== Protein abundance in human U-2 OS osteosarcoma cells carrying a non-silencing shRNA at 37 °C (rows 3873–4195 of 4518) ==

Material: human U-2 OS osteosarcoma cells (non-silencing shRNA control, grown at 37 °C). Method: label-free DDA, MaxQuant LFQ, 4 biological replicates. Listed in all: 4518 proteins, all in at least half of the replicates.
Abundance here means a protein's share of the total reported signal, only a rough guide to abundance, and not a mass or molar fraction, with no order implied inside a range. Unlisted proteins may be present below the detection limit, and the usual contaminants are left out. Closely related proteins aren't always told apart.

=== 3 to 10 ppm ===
- ABCB1
- ABHD16A
- ABT1
- ADD2
- ADI1
- AFTPH
- AGPAT1
- AK6
- AKT1S1
- AMIGO2
- ANAPC5
- APOBEC3C
- APPL2
- ARHGAP18
- ARHGAP5
- ARHGEF10
- ARK2N
- ARL15
- ARMCX1
- ARRB2
- ASCC2
- ATG4B
- ATG9A
- ATL1
- ATP11B
- ATP13A1
- ATP2B4
- AURKB
- AVL9
- AXL
- B4GALT1
- BCL2L1
- BDH1
- BLOC1S1
- BORCS5
- BPTF
- BRD3
- BRD7
- BST2
- CAPN7
- CARD19
- CBL
- CC2D1A
- CD46
- CDC16
- CDKN2AIPNL
- CEP97
- CETN2
- CGREF1
- CHAC2
- CHML
- CHMP7
- CHTF18
- CHUK
- CIAO2A
- CLCN7
- CLDND1
- CLEC11A
- CMC2
- CNOT11
- CNTNAP1
- COL22A1
- COL6A3
- COMMD10
- COMMD7
- CPS1
- CRLF3
- CRTC2
- CSNK1G1
- CSTF2T
- CTDSPL2
- CYP20A1
- DCAF8L2
- DCAKD
- DCTN6
- DCUN1D5
- DDI2
- DDX49
- DENND10/DENND10P1
- DERL2
- DHRS11
- DHX33
- DNMT3A
- DPH6
- DTNB
- DUSP11
- ECM1
- EFNB1
- EFR3A
- EIF2AK4
- EIF2D
- ELFN1
- EML3
- EPB41L5
- EPHB4
- EPHX2
- EPM2AIP1
- ERCC2
- ERCC3
- EXOC3
- EXOSC9
- EXT2
- FBN2
- FMNL1
- FNTB
- FOCAD
- FOLH1
- GABARAP/GABARAPL1
- GALNT1
- GAS6
- GDAP2
- GDPD1
- GEMIN2
- GLIPR2
- GMEB1
- GMPR2
- GOLGA7
- GPR107
- GRK2
- GRK6
- GTF2B
- GTF2H4
- HACL1
- HARS2
- HECTD3
- HEMK2
- HOMER3
- ICE2
- IDS
- IER3IP1
- IFIT1
- IL13RA2
- INTS2
- INTS5
- IQGAP3
- IWS1
- KDELR3
- KIF1B
- KIFAP3
- KIRREL1
- KMT2A
- KNOP1
- KRAS
- LAT2
- LEO1
- LETMD1
- LIG4
- LNPK
- LRRC8A
- LRRN1
- LTV1
- LYRM4
- MAGED1
- MAP3K20
- MARK2
- MAX
- MED16
- MED18
- MED27
- MED4
- METTL15
- METTL16
- METTL2B/METTL2A
- MGAT1
- MGAT2
- MICAL2
- MICALL1
- MKRN2
- MLF2
- MLLT1
- MRGBP
- MRPL52
- MSMO1
- MT-CYB
- MT-ND1
- MTX3
- MXRA8
- MYL6B
- MYLK
- MYO5B
- NAA30
- NCK1
- NEXN
- NFIB
- NGLY1
- NISCH
- NLRP2
- NMNAT1
- NOL7
- NOTCH2
- NR2C2AP
- NRBF2
- NSMCE2
- NSUN4
- NTMT1
- NUDT11/NUDT10
- NUDT15
- NUDT16
- NUSAP1
- NXN
- OGDHL
- ORC4
- ORC5
- OSBPL11
- OTUD4
- P2RX4
- PARS2
- PARVB
- PATJ
- PATL1
- PCLAF
- PDK2
- PDLIM3
- PGM5
- PHF14
- PIAS1
- PKP2
- PLEKHG3
- PLXDC2
- POFUT2
- POGLUT2
- POLE
- POLG2
- POM121
- POMK
- POMP
- POP4
- POU2F1/POU2F2/POU2F3
- PPP4R3A
- PPT2
- PRC1
- PRKCD
- PRKRIP1
- PTBP2
- PTDSS1
- QTRT1
- QTRT2
- RABL6
- RANBP9
- RARS2
- RASA4/RASA4B
- RBKS
- RBMS2
- RCC1L
- RELCH
- RETREG3
- RHBDF2
- RINT1
- RNF181
- ROBO1
- ROR1
- RPP14
- RPS19BP1
- RSBN1L
- RUFY2
- SACS
- SCAF11
- SEC11C
- SEC61G
- SH3BP4
- SHCBP1
- SHPK
- SIPA1L1
- SIRT1
- SIRT5
- SLC25A15
- SLC25A20
- SLC26A2
- SLC38A10
- SMARCD1
- SMCR8
- SMG9
- SMIM20
- SMTN
- SNAPIN
- SNCA
- SNRNP27
- SNX7
- SORT1
- SPAST
- SPATS2
- SPNS1
- SSC4D
- STAT6
- SUGP1
- SUZ12
- SYCE1
- SYF2
- TACC3
- TAF5
- TAF9/TAF9B
- TAGLN3
- TBPL1
- TENM2
- TFB2M
- THOC1
- TMEM120A
- TMEM231
- TOX4/TOX3/TOX/…
- TPD52L1
- TRAF2
- TRAM2
- TRAPPC4
- TRIM26
- TRUB1
- TTF2
- TTPAL
- TUT7
- UBE2A
- UBE2T
- UBL7
- UBR1
- UCK2
- UGGT2
- USP48
- VMA21
- VPS41
- VPS50
- VPS72
- WDR41
- YY1/YY2/ZFP42
- ZC3H13
- ZNF318